Trafficking protein particle complex subunit 2-like protein (Trappc2l), Rattus norvegicus [B2RYU6]

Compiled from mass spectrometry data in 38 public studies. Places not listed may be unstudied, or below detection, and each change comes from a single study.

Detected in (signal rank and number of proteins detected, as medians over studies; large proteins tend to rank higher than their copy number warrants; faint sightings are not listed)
* nucleus accumbens [no. 1400 of 5900 (2 studies, 670 to 2100)]
* kidney [no. 2000 of 7600 (2 studies, 910 to 3100)]
* cerebral cortex [no. 1400 of 3900 (1 study)]
* spinal cord [no. 1900 of 5500 (4 studies, 1500 to 4600)]
* NR8383 cells [no. 2000 of 6000 (1 study)]
* hippocampus [no. 2400 of 8000 (3 studies, 2300 to 3000)]
* prostate [no. 1700 of 3900 (1 study)]
* PC12 cells [no. 1800 of 3900 (1 study)]
* glomerulus [no. 2300 of 6200 (1 study)]
* kidney tubules [no. 2400 of 5900 (1 study)]
* cultured neuronal cells [no. 2700 of 6300 (1 study)]
* trigeminal ganglion [no. 2400 of 4800 (1 study)]
* INS-1 832/13 cells [no. 2000 of 3200 (1 study)]
* oligodendrocyte precursor cells [no. 2100 of 3400 (1 study)]
* INS-1E cells [no. 3600 of 10000 (1 study)]
* bone marrow mesenchymal stromal cells [no. 3100 of 7300 (1 study)]
* lateral septum [no. 2300 of 3800 (1 study)]
* primitive heart tube [no. 3100 of 7100 (1 study)]
* frontal cortex [no. 3000 of 6700 (1 study)]
* neurointermediate lobe of pituitary [no. 3300 of 7300 (2 studies, 3200 to 3500)]
* heart primordium [no. 3400 of 7200 (1 study)]
* heart [no. 2900 of 4600 (5 studies, 2100 to 3600)]
* heart left ventricle [no. 2700 of 3900 (1 study)]
* cerebellar white matter [no. 3100 of 4900 (1 study)]
* medial prefrontal cortex [no. 3100 of 4500 (1 study)]
* cerebellum molecular layer [no. 3400 of 5100 (1 study)]
* cardiomyocytes [no. 3500 of 5500 (1 study)]
* right atrium [no. 3900 of 5700 (1 study)]

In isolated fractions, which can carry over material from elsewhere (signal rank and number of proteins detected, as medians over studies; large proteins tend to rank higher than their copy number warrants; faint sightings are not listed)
* brain, synaptic vesicles [no. 250 of 3200 (1 study)]
* INS-1E cells, nucleus [no. 2500 of 9300 (1 study)]

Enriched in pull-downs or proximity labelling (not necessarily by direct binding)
* anti-AKAP2 immunoprecipitations from primary rat cardiac fibroblasts | AKAP2 immunoprecipitation vs control IgG | quantified only in AKAP2 IP (n=3)

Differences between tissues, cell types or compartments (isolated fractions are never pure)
* Rattus norvegicus brain | synaptic vesicle fraction vs synaptosome fraction | 9.5× higher (n=3)
* Rattus norvegicus INS-1E cells | nucleus vs total lysate | 1.6× higher (n=3)